FKBP2 (Peptidyl-prolyl cis-trans isomerase FKBP2) in Bos taurus

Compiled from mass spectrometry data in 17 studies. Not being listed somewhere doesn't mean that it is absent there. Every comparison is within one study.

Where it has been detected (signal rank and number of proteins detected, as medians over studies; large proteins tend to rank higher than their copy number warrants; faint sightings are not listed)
• submandibular gland | #460 of 3100 (1 study)
• testis | #710 of 4400 (1 study)
• embryo | #490 of 1700 (1 study)
• cumulus cells | #590 of 2100 (1 study)
• anterior pituitary | #800 of 3800 (1 study)
• 4-6 cell embryo | #540 of 1600 (1 study)
• 8-12 cell embryo | #590 of 1600 (1 study)
• corpus luteum | #630 of 1700 (1 study)
• rumen epithelium | #1400 of 3000 (1 study)
• kidney | #1900 of 5200 (1 study)
• sperm | #1200 of 2000 (2 studies, 910 to 1400)
• blastocyst | #1400 of 2200 (2 studies, 1200 to 1600)
• myoblasts | #2500 of 4800 (1 study)
• arcuate nucleus | #2600 of 4300 (1 study)

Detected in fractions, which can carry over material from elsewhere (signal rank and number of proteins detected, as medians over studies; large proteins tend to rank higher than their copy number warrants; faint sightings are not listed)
• lens cortex, insoluble fraction | #170 of 1200 (1 study)
• oviduct, decellularized extracellular matrix | #560 of 2500 (1 study)
• rod outer segments, membranes | #670 of 2900 (1 study)

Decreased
• pregnancy month >7 vs month 1-2 — corpus luteum of German Fleckvieh dairy cows — 1.8-fold (n=8)

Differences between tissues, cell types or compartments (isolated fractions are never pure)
• endometrium vs oviduct — Bos taurus decellularized extracellular matrix — 1.5-fold lower (n=10)
• outer cortex region 1 vs outer cortex region 2 — insoluble fraction of lens cortex fiber cells from bovine lenses — 1.6-fold higher (n=4)